## Os12g0514500, Os12g0514500 protein, Oryza sativa [A0A0P0YAS2]

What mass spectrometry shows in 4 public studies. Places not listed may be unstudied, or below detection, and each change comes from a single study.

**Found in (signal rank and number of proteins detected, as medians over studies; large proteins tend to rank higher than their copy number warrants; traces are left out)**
seed  no. 790 of 6000 (1 study)
seedling  no. 830 of 4200 (1 study)
leaf  no. 1200 of 7800 (3 studies, 370 to 2300)

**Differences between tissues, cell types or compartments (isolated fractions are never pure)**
seed vs leaf [Oryza sativa]: 1.7x lower (n=3)